**APZ42_028629, glutamate carboxypeptidase II, Daphnia magna**

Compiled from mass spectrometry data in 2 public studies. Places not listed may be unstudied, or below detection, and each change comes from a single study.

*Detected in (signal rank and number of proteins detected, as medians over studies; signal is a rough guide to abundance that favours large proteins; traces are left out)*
• gut | #760 of 5000 (1 study)
• whole body | #1600 of 4400 (1 study)
• whole organism | #1400 of 2300 (1 study)